Cystathionine beta-lyase (NCU00522), Neurospora crassa

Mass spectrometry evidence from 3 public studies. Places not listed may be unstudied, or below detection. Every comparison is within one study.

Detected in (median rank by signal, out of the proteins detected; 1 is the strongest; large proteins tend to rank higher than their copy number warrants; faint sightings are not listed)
* cultured cells [#450 of 3200 (2 studies, 390 to 510)]
* mycelium [#570 of 3600 (1 study)]
* conidia [#1500 of 3600 (1 study)]